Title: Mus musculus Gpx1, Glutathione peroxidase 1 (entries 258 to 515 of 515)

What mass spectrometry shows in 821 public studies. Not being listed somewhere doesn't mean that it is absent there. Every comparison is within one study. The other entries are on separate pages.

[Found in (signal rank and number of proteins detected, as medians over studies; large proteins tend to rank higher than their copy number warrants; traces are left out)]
- cerebral cortex: #1600 of 5000 (13 studies, middle half 1400 to 1800)
- blastocyst: #1500 of 4300 (4 studies, 970 to 2400)
- mesangial cells: #1300 of 3500 (1 study)
- hippocampal slice culture: #940 of 1800 (1 study)
- retina: #1500 of 4500 (12 studies, middle half 1400 to 1600)
- induced regulatory T cells: #1400 of 3800 (1 study)
- dentate gyrus: #1400 of 3800 (2 studies, 1100 to 1700)
- EpH4 cells: #980 of 1800 (1 study)
- intestinal organoids: #1700 of 5300 (2 studies, 830 to 2500)
- sperm: #1500 of 4200 (3 studies, 1300 to 1600)
- neural progenitor cells: #1600 of 4600 (2 studies, 1500 to 1700)
- colon crypt stem cells: #950 of 1600 (1 study)
- RAW264.7 cells: #1700 of 4900 (5 studies, 210 to 2900)
- hippocampal neurons: #2000 of 7300 (2 studies, 1300 to 2700)
- ventral tegmental area: #1400 of 3200 (1 study)
- colon absorptive progenitor cells: #980 of 1600 (1 study)
- bone marrow-derived dendritic cells: #1300 of 2900 (2 studies, 1100 to 1500)
- Hepa 1-6 cells: #2200 of 7800 (1 study)
- bone marrow-derived dendritic cells (Mus musculus with Murine coronavirus): #1300 of 2600 (1 study)
- lung adenocarcinoma cells: #1900 of 5500 (1 study)
- embryonic fibroblasts: #2100 of 6400 (17 studies, middle half 740 to 3200)
- colon epithelium (Mus musculus with Citrobacter rodentium): #2100 of 6300 (1 study)
- pericytes: #1900 of 5000 (1 study)
- olfactory bulb: #1600 of 3600 (3 studies, 1200 to 2700)
- AML12 cells: #1700 of 4100 (3 studies, 1500 to 2800)
- 3T3-L1 adipocytes: #1500 of 3000 (1 study)
- muscle satellite cells: #1400 of 2700 (1 study)
- macrophages: #2100 of 5500 (2 studies, 620 to 3500)
- hippocampus: #1900 of 4500 (35 studies, middle half 1600 to 2300)
- prefrontal cortex: #2100 of 5600 (4 studies, 1600 to 2500)
- medial prefrontal cortex: #1400 of 2400 (1 study)
- ML-1 cells: #2400 of 7000 (1 study)
- renal proximal tubule cells: #1300 of 2000 (1 study)
- Hoxb8-FL cells: #1500 of 2600 (1 study)
- mixed forebrain culture: #1600 of 3300 (1 study)
- colon epithelial cells: #2000 of 4700 (5 studies, 1100 to 2200)
- triceps brachii muscle: #1300 of 2000 (1 study)
- frontal cortex: #2200 of 5400 (2 studies, 1700 to 2800)
- immortalized bone marrow-derived macrophages: #2100 of 3900 (4 studies, 1500 to 2400)
- fibroblasts: #2700 of 6400 (2 studies, 2200 to 3100)
- gastruloids: #2400 of 5000 (1 study)
- Th17 cells: #2300 of 4600 (2 studies, 810 to 3700)
- cortical neurons: #2600 of 5800 (6 studies, 1600 to 3000)
- small cell lung cancer cells: #2700 of 5700 (1 study)
- primary neurons: #3500 of 9200 (1 study)
- hepatoma cells: #3500 of 8600 (1 study)
- Y1 cells: #2200 of 3400 (1 study)
- MEF cells: #2700 of 5100 (1 study)
- cortical neurons (Mus musculus with West Nile virus): #2700 of 4800 (1 study)
- BMA3.1A7 cells: #2900 of 5500 (1 study)
- pancreatic cancer cells: #3300 of 7100 (1 study)
- CGR8 cells: #3200 of 6000 (1 study)
- CLU177 cells: #2700 of 4100 (1 study)
- spermatocytes: #3500 of 7000 (1 study)
- IMG microglial cells: #4000 of 7700 (2 studies, 3700 to 4300)
- spinal cord neural stem cells: #3300 of 5400 (1 study)
- Th2 cells: #3800 of 7200 (2 studies, 3100 to 4600)
- C2C12 cells: #4100 of 7200 (1 study)
- N9 microglia: #3800 of 6300 (1 study)
- immortalized macrophages: #3400 of 4900 (1 study)
- round spermatids: #3800 of 6100 (2 studies, 3200 to 4400)

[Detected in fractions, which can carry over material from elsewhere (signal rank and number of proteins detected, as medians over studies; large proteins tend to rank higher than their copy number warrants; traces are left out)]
- liver, cytoplasm: #55 of 6600 (1 study)
- bone marrow, cytoplasm: #72 of 7300 (1 study)
- bone marrow neutrophils, neutrophil extracellular traps: #65 of 4600 (1 study)
- kidney, nuclear extract: #100 of 7200 (1 study)
- liver, membranes: #82 of 3500 (1 study)
- bone marrow neutrophils, neutrophil extracellular traps (Mus musculus with SFTS virus): #100 of 4200 (1 study)
- primary hepatocytes, culture medium: #99 of 2900 (1 study)
- liver, extracellular vesicles: #85 of 1400 (1 study)
- liver, nuclear extract: #230 of 6500 (1 study)
- bone marrow, membranes: #260 of 8500 (1 study)
- hepatocytes, culture medium: #130 of 1400 (1 study)
- kidney tubular epithelial cells, mitochondria: #130 of 1400 (1 study)
- primary hepatocytes, insoluble fraction: #200 of 2200 (1 study)
- gonadal white adipocytes, culture medium: #360 of 6900 (1 study)
- liver, mitochondria: #180 of 1600 (9 studies, middle half 140 to 210)
- brain microvessels, microvascular fragments: #510 of 9100 (1 study)
- bone marrow c-Kit+ cells, culture medium: #180 of 1000 (1 study)
- bone marrow-derived dendritic cells, phagosomes: #260 of 2300 (1 study)
- kidney, mitochondria: #190 of 1100 (2 studies, 170 to 210)
- splenic dendritic cells, intracellular compartment: #230 of 1500 (1 study)
- liver, extracellular matrix: #320 of 2800 (1 study)
- liver, post-nuclear supernatant: #390 of 3800 (1 study)
- brown adipose tissue, mitochondria: #330 of 2700 (2 studies, 320 to 350)
- embryonic fibroblasts, cytoplasm: #310 of 2000 (1 study)
- small intestine, extracellular vesicles: #230 of 900 (1 study)
- lung, extracellular vesicles: #500 of 3600 (1 study)
- heart, mitochondria: #370 of 1600 (2 studies, 280 to 460)
- splenic dendritic cells, plasma membrane: #340 of 1400 (1 study)
- blood plasma, extracellular vesicles: #400 of 1500 (1 study)
- retina, membranes: #680 of 4200 (1 study)
- lung, nuclear extract: #950 of 7400 (1 study)
- lung, insoluble fraction: #550 of 2000 (1 study)
- kidney, extracted fraction: #590 of 2300 (1 study)
- gastrocnemius muscle, soluble fraction: #820 of 4300 (1 study)
- tail tendon, soluble fraction: #660 of 2600 (1 study)
- astrocytes, culture medium: #780 of 3400 (1 study)
- heart, membranes: #830 of 3800 (2 studies, 600 to 1000)
- small intestinal epithelial cells, cytosol: #1000 of 4900 (1 study)
- liver, nucleus: #780 of 2800 (1 study)
- small intestinal epithelial cells, membranes: #1200 of 6400 (1 study)
- cerebral cortex, cytosol: #1500 of 8200 (1 study)
- cerebral cortex, synaptosomes: #1600 of 8100 (1 study)
- embryonic fibroblasts, membranes: #1100 of 3700 (1 study)
- cerebral cortex, synaptoneurosomes: #1600 of 8600 (1 study)
- inferior colliculus, synaptosome-enriched P2 fraction: #1200 of 4700 (1 study)
- hippocampus, synaptosomes: #1500 of 6600 (2 studies, 1200 to 1800)
- stem cells, chromatin: #1300 of 4600 (1 study)
- hippocampus, cytosol: #1800 of 7800 (1 study)
- striatum, synaptosomes: #1900 of 7800 (1 study)

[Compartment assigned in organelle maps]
- cytoplasm: liver

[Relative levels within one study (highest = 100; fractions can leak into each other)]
- liver mitochondria 100, kidney mitochondria 51, brown adipose tissue mitochondria 9, heart mitochondria 3
- glomerular endothelial cells 100, mesangial cells 92, podocytes 43
- liver 100, kidney 77, lung 47, spleen 42, down to cerebellum 27
- liver 100, kidney 49, brain 12
- kidney 100, lung 23, spleen 21, thymus 6
- tendon 100, skeletal muscle 23, muscle-tendon junction 17
- liver 100, kidney 46, brain 11
- liver 100, kidney 83, gonadal adipose tissue 62, subcutaneous white adipose tissue 39, down to brain 9
- paw skin 100, sciatic nerve 55, dorsal root ganglion 23, dorsal spinal cord 16
- fractions of neural stem cells: cytosol 100, whole 57, nucleus 14
- fractions of 4T1 cells: motile vesicles 100, large extracellular vesicles 29, blebbisomes 25, 2800 g pellet 17, down to small extracellular vesicles 14

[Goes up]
- secreted proteins in concentrated culture supernatant of mouse 9091 pancreatic cancer cells | trametinib plus nintedanib (3 days) vs untreated | 1.8x (n=3)
- secreted proteins in concentrated culture supernatant of mouse 9091 pancreatic cancer cells | trametinib plus nintedanib (7 days) vs untreated | 2.1x (n=3)
- mouse Ba/F3 cells expressing FLT3-ITD with the insertion in the juxtamembrane domain | quizartinib (24 h) vs untreated | 2.5x (n=4)
- mouse Ba/F3 cells expressing FLT3-ITD with the insertion in the tyrosine kinase domain | quizartinib (24 h) vs untreated | 1.9x (n=4)
- subcellular fractions of mouse Ba/F3 cells expressing FLT3-ITD in the juxtamembrane domain | midostaurin (100 nM, 24 h) vs untreated | 5.8x (n=3)
- blood plasma of C57BL/6J wild-type mice | Candida albicans infection vs naive, in wild-type mice | 3.3x (n=6)
- blood plasma of 8-week-old C57BL/6J wild-type mice | yeast infection (72 h) vs naive, in wild-type mice | 3.2x (n=6)
- blood plasma of C57BL/6 (Black) mice | 5 days after Trypanosoma brucei brucei infection vs before infection, in control Black mice | 2.7x (n=4)
- blood plasma of haptoglobin-knockout mice | 5 days after Trypanosoma brucei brucei infection vs before infection, in haptoglobin-knockout mice | 3.2x (n=4)
- C2C12 mouse myotubes | sorafenib vs DMSO | quantified only in Sorafenib (n=3)
- corpus callosum of mice | lysolecithin lesion at 7 dpi vs no injection | 1.7x (n=4)
- corpus callosum of mice | lysolecithin lesion at 14 dpi vs no injection | 1.7x (n=5)
- 46C mouse embryonic stem cells | 2i + LIF medium vs serum + LIF medium | 11x (n=2)
- mouse EPP2 pancreatic cancer cells with doxycycline-induced Cas9 | Ctu1 knockout vs control, both DMSO | 2x (n=5)
- mouse EPP2 pancreatic cancer cells with doxycycline-induced Cas9 | Elp3 knockout vs control, both DMSO | 2.2x (n=5)
- mouse EPP2 pancreatic cancer cells with doxycycline-induced Cas9 | 50 nM rapamycin (40 h) vs DMSO in control cells | 1.5x (n=5)
- mouse EPP2 pancreatic cancer cells with doxycycline-induced Cas9 | Ctu1 knockout vs control, both with 50 nM rapamycin | 2.1x (n=5); this study has 3 more such comparisons
- mouse embryonic stem cell-derived gastruloids | 48 h vs 0 h | 2.2x (n=3)
- mouse embryonic stem cell-derived gastruloids | 72 h vs 0 h | 1.5x (n=3)
- mouse embryonic stem cell-derived gastruloids | 96 h vs 0 h | 1.8x (n=3)
- mouse embryonic stem cell-derived gastruloids | 120 h vs 0 h | 2x (n=3)
- medium conditioned for 24 h by gonadal white adipose tissue adipocytes from high-fat-diet-fed mice | medium from Atg7 knockout adipocytes vs medium from wild type adipocytes, both on high-fat diet | 1.5x (n=4)
- heart tissue of mice | heterozygous Chchd10 mutant knock-in vs wild type | 1.3x (n=4)
- immortalized adult-derived mouse microglial (IMG) cells | LPS (24 h) vs untreated, in wild type cells | 1.6x (n=3)
- immortalized mouse macrophages (wild type) | LPS (24 h) vs untreated | 3.4x (n=3)
- immortalized mouse macrophages with CRISPR MARCKS knockout | LPS (24 h) vs untreated, in MARCKS knockout cells | 1.8x (n=3)
- mini-gut organoids grown from mouse Lgr5+ intestinal stem cells in Matrigel | differentiated enterocyte-like state (Wnt inhibition with IWP-2) vs crypt-like state (Wnt stimulation with CHIR99021) | 7.4x (n=3)
- mini-gut organoids grown in Matrigel from mouse Lgr5+ intestinal stem cells | differentiated (Wnt inhibition, IWP-2) vs crypt-like (Wnt stimulation, CHIR99021) | 7.4x (n=3)
- small intestinal organoids from VillinCreER T2 Cdk8 flox/flox Cdk19 knockout mice | 4-OHT-induced Cdk8 deletion (Cdk8/19 knockout) vs ethanol vehicle | 3.1x (n=3)
- kidney of C57BL/6J mice | 4 weeks vs 1 week of age | 5.5x (n=10)
- left ventricle of adult mice | chronic hypoxia added to high-fat diet and L-NAME vs high-fat diet and L-NAME alone | 1.6x (n=5)
- liver of male C57BL/6 mice | NPLC0393 vs no NPLC0393, both with CCl4 | 1.8x (n=3)
- liver of C57BL/6J mice | 4 weeks vs 1 week of age | 4.1x (n=10)
- cultured primary mouse mast cells | IgE and IL-33 vs untreated | 2.1x (n=4)
- cultured primary mouse mast cells | IgE, IL-4 and IL-33 vs untreated | 2.1x (n=4)
- matrix vesicles isolated from extracellular matrix of MC3T3-E1 mouse osteoblast cultures | day 21 vs day 7 of osteogenic differentiation | 1.5x (n=3)
- purified monocytic myeloid-derived suppressor cells differentiated ex vivo from bone marrow of C57BL/6 mice vs ex vivo differentiated bone marrow-derived myeloid cells of C57BL/6 mice cultured in B16F0-MCSF conditioned medium | monocytic MDSC vs TAM | 4.2x (n=3)
- oocytes isolated from mouse ovaries | postnatal day 5 vs day 2 | 2.4x (n=6)
- pancreatic islets of female mice | beta-cell Vps41 knockout vs floxed control | 1.5x (n=3)
- islets of Langerhans from young adult mice | beta-cell Atg7 knockout vs littermate control | 1.4x (n=3)
- right ventricle of mice | Pkp2 conditional knockout vs control | 1.4x (n=5)
- sorted male germ cells from mouse testis | round spermatids vs late diplotene spermatocytes | 1.7x (n=3)
- sciatic nerve of C57BL/6J mice | 14-week-old vs 4-week-old females | 1.7x (n=3)
- back skin of adult mice | imiquimod with vehicle gel vs vehicle gel only | 2.3x (n=6)
- spleen of C57BL/6J mice | 4 weeks vs 1 week of age | 1.7x (n=10)
- tears of adult male mice | corneal abrasion (18 h) vs basal, in Pax6+/- mutant mice | 2.4x (n=5)
- testis of 11-month-old male mice | human aromatase overexpression (AROM+) vs wild type | 2.8x (n=3)

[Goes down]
- primary B cells from mouse lymph nodes, activated in culture | LPS + IL-4 stimulation vs naive | 3.2x (n=3)
- primary B cells from mouse lymph nodes | activated vs naive | 1.6x (n=3)
- CD19+ B cells sorted from lymph nodes of adult C57BL/6 mice | LPS and IL-4 (24 h) vs naive | 2.4x (n=3)
- splenic CD23+ B cells from mice, purified and stimulated in vitro | TLR9 ligand added vs none, in wild-type B cells stimulated with anti-IgM and anti-CD40 | 1.5x (n=4)
- splenic CD23+ B cells from mice, purified and stimulated in vitro | TLR9 ligand added vs none, in Rock1 knockout B cells stimulated with anti-IgM and anti-CD40 | 1.4x (n=4)
- B cells purified from lymph nodes of adult C57BL/6 mice | anti-CD40 + IL-4 (40 h) vs naive | 3.5x (n=3)
- B cells purified from lymph nodes of adult C57BL/6 mice | anti-IgM (40 h) vs naive | 2.4x (n=3)
- B cells purified from lymph nodes of adult C57BL/6 mice | anti-IgM + anti-CD40 (40 h) vs naive | 3.1x (n=3)
- B cells purified from lymph nodes of adult C57BL/6 mice | anti-IgM + anti-CD40 + IL-4 (40 h) vs naive | 3.9x (n=3)
- B cells purified from lymph nodes of adult C57BL/6 mice | anti-IgM + IL-4 (40 h) vs naive | 4x (n=3)
- blastocysts from C57BL/6J female x PWK/PhJ male mice, cultured in vitro from 8-cell embryos vs full-grown oocytes of C57BL/6J female mice | blastocyst vs full-grown oocyte | 1.6x (n=2)
- blood plasma of haptoglobin-knockout mice | 12 days after Trypanosoma brucei brucei infection vs before infection, in haptoglobin-knockout mice | 1.8x (n=3)
- sorted CD45-intermediate B220-intermediate IgM-negative pro- and pre-B cell precursors from bone marrow of mice | leukemia with heterozygous mutant IL7R vs control pro/pre-B cells | 1.5x (n=3)
- bronchoalveolar lavage fluid of mice after intratracheal instillation | carbon black (162 µg, day 1) vs vehicle control | 2.2x (n=3)
- CD8+ T cells from wild-type mice | CD3/CD28 stimulation for 48 h vs not stimulated, Foxk1 knockout | 2.1x (n=4)
- EpCAM+ colonic epithelial cells sorted from distal colon of C57BL/6 mice | wild-type C. rodentium-attached cells (6 dpi) vs uninfected | 3.9x (n=3)
- EpCAM+ colonic epithelial cells sorted from distal colon of C57BL/6 mice | CRM12 C. rodentium-attached cells (6 dpi) vs uninfected | 2.6x (n=3)
- mouse embryonic fibroblasts and early iPSC colonies during reprogramming with Yamanaka factors | CYLD-deficient vs wild-type, day 4 of reprogramming | 1.6x (n=3)
- mouse embryonic stem cells (E14TG2a) differentiated towards epiblast-like cells | 72 h of epiblast-like cell induction vs untreated | 1.6x (n=4)
- mouse E14Tg2a embryonic stem cells | serum/LIF steady state vs 2iL ground state | 6.3x (n=3)
- mouse E14Tg2a embryonic stem cells | epiblast-like stem cells (72 h) vs 2iL ground state | 1.8x (n=3)
- mouse E14Tg2a embryonic stem cells | 2iL to serum/LIF for 3 days vs 2iL | 4.5x (n=3)
- mouse E14Tg2a embryonic stem cells | 2iL to serum/LIF for 7 days vs 2iL | 7.9x (n=3)
- mouse E14Tg2a embryonic stem cells | CHIR99021 only (PD0325901 withdrawn) for 3 days vs 2iL | 1.9x (n=3)
- female 1.8 XX mouse embryonic stem cells | XO vs XX wild type | 1.6x (n=6)
- hippocampus of 10-week-old male mice | CMTR1 conditional knockout (Emx1-Cre) vs wild type | 1.3x (n=4)
- Hoxb8-derived mouse macrophages | Borcs7 knockout vs vector control | 1.8x (n=8)
- Hoxb8-immortalized myeloid progenitors from C57BL/6 mice differentiated into macrophages in culture | CCDC134 knockout vs control sgRen | 1.5x (n=4)
- intestinal epithelial cells isolated from the colon of mice | wild-type Citrobacter rodentium infection vs uninfected | 2.1x (n=2)
- kidney of adult mice | unilateral ureteral obstruction vs sham operation | 1.6x (n=5)
- kidney of mice with hepatocyte-specific Uox deletion and control mice | liver-specific Uox knockout vs control | 2x (n=6)
- whole lenses of postnatal day 1 C57BL/6J mice | K6W-Ub transgenic vs wild type, at postnatal day 1 | 1.3x (n=3)
- mitochondria isolated from liver of adult C3H/HeJ mice | DEN-induced tumor vs saline-treated liver | 3.5x (n=8)
- mitochondria isolated from liver of adult C3H/HeJ mice | DEN-induced tumor vs nontumor tissue of DEN-treated mice | 5.6x (n=9)
- liver of C57BL/6N-background mice | Apc/Smad4 intestinal cancer cachexia vs wild-type littermates, females | 1.8x (n=2)
- liver of C57BL/6N-background mice | Apc/Smad4 intestinal cancer cachexia vs wild-type littermates, males | 2.1x (n=2)
- liver of BALB/c nude mice | SEKI melanoma xenograft cachexia vs tumour-free controls, females | 1.5x (n=2)
- liver of BALB/c nude mice | SEKI melanoma xenograft cachexia vs tumour-free controls, males | 1.4x (n=2)
- liver of male C57BL/6 mice | CCl4 vs olive oil control | 1.7x (n=3)
- liver of LAP-tTA/tetO-MYC mice | MYC-driven hepatocellular carcinoma (MYC on) vs normal liver (MYC off) | 3.1x (n=9)
- livers of adult female mice after 24 h fasting | hepatocyte Tsc1 knockout with RagA GTP vs wild type | 1.8x (n=4)
- peptidisc membrane protein library from liver of mice | high-fat diet with ethanol in drinking water vs untreated | 2.7x (n=3)
- liver of mice | liver-specific Lonp1 knockout vs wild type | 2.4x (n=3)
- cytoplasmic fraction of livers from 3-month-old C57BL/6 mice | hepatocyte-specific Atg7 knockout vs control | 1.6x
- mouse embryonic fibroblast (MEF) cells | osmotic stress (sucrose 450 mosm/L, 24 h) vs control medium, both mock transfected | 2.6x (n=5)
- mouse embryonic fibroblast (MEF) cells | osmotic stress (sucrose 450 mosm/L, 24 h) vs control medium, both Bpgm knockdown | 1.8x (n=5)
- naive CD4+ T cells purified from spleens of mice | 24 h activation with anti-CD3/CD28 vs resting, young mice | 1.7x (n=3)
- outer nuclear layer of retinas from 2.5-month-old mice | rod-specific Vhl knockout vs control | 1.7x (n=6)
- flow-sorted splenic CD4+ T cells from Plasmodium chabaudi-infected mice at day 6 of infection | activated (CD11a-positive) vs control (CD11a-negative) CD4+ T cells, in wild-type mice | 2.4x (n=3)
- flow-sorted splenic CD4+ T cells from Plasmodium chabaudi-infected mice at day 6 of infection | activated (CD11a-positive) vs control (CD11a-negative) CD4+ T cells, in P2rx7 knockout mice | 2.7x (n=3)

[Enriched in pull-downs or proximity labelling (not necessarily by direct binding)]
- anti-FLAG immunoprecipitates of liver mitochondria from Mcl1-conditional mice | MCL-1-Flag anti-FLAG pull-down vs GFP control pull-down | 16x (n=2)
- streptavidin pull-downs from prostate of mice | Avi-PLEKHS1 pull-down vs untagged control pull-down, Pten knockout | 4.1x (n=3)

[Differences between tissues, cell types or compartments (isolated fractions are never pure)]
- extracellular vesicles from mouse 4T1 breast cancer cells | MoVes vs small EVs | 8.1x higher (n=3)
- extracellular vesicles from mouse 4T1 breast cancer cells | MoVes vs large EVs | 2.9x higher (n=3)
- Mus musculus | isolated brain endothelial cells vs full brain tissue | 2.7x higher (n=4)
- Mus musculus | GFP-positive interneurons vs GFP-negative cells, both from sham mice | 4.3x lower (n=6)
- Mus musculus | GFP-positive interneurons vs GFP-negative cells, both sham | 2.8x lower (n=6)
- FACS-sorted cells from mouse embryonic stem cell-derived gastruloids | BFP-positive vs reporter-negative cells | 2.7x higher (n=3)
- Mus musculus mitochondria | heart vs brown adipose tissue | 3x lower (n=5)
- Mus musculus mitochondria | kidney vs liver | 1.9x lower (n=5)
- Mus musculus | kidney vs brain | 3.9x higher (n=2)
- Mus musculus | kidney vs brain | 4x higher (n=2)
- Mus musculus nuclear extract | kidney vs liver, ZT4 | 1.8x higher (n=3)
- Mus musculus | abscess vs cortex, 4 days post infection | 2.6x lower (n=3)
- heart tissue of mice | left atrium vs left ventricle | 1.6x higher (n=3)
- Mus musculus | Lgr5-high cells vs Lgr5-low cells | 2x lower (n=12)
- Mus musculus mitochondria | liver vs heart | 34x higher (n=5)
- Mus musculus | liver vs kidney | 1.3x higher (n=4)
- Mus musculus | liver vs brain | 8x higher (n=2)
- Mus musculus | liver vs brain | 8.8x higher (n=2)
- Mus musculus | lung vs kidney | 5x lower (n=3)
- Mus musculus membranes | lung vs liver | 3.8x lower (n=3)
- Mus musculus nuclear extract | lung vs liver, ZT7 | 3.6x lower (n=3)
- Mus musculus nuclear extract | lung vs liver, ZT10 | 8.1x lower (n=3)
- mouse neural stem cells | nucleus vs whole cell input | 3.8x lower (n=4)
- mouse neural stem cells | nucleus vs cytosol | 6.3x lower (n=4)
- Mus musculus | pDC vs cDC2 | 1.6x higher (n=4)
- Mus musculus | podocytes vs endothelial cells | 2.2x lower (n=5)
- Mus musculus T-cell blasts | exosomes vs parental cell lysate | 6.8x lower (n=3)
- soleus muscle of mice, dissected into parts | tendon vs central muscle | 4x higher (n=4)
- soleus muscle of mice, dissected into parts | tendon vs muscle-tendon junction | 5.5x higher (n=4)
- Mus musculus | thymus vs spleen | 3.8x lower (n=3)

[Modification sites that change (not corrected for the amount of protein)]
- S151 phosphorylation (P11352): liver of mice | long-acting glucagon analogue vs vehicle, chow diet | 2.8x lower (n=4)
- S32 phosphorylation (P11352): liver of mice | long-acting glucagon analogue vs vehicle, chow diet | 1.8x lower (n=4)
- Y147 phosphorylation (P11352): short-term expanded primary CD4+ T cells from mouse lymph nodes and spleen | TCR stimulation (15 s) vs unstimulated | 1.9x lower (n=3)
- Y147 phosphorylation (P11352): short-term expanded primary CD4+ T cells from mouse lymph nodes and spleen | TCR stimulation (30 s) vs unstimulated | 2.4x lower (n=3)
- Y147 phosphorylation (P11352): short-term expanded primary CD4+ T cells from mouse lymph nodes and spleen | TCR stimulation (120 s) vs unstimulated | 1.9x lower (n=3)
- Y147 phosphorylation (P11352): short-term expanded primary CD4+ T cells from mouse lymph nodes and spleen | TCR stimulation (300 s) vs unstimulated | 2.5x lower (n=3)
- Y147 phosphotyrosine (P11352): mouse NMuMG mammary epithelial cells stably expressing the indicated construct | Fgfr2 lacking exon 18 vs full-length Fgfr2 | 1.5x higher (n=3)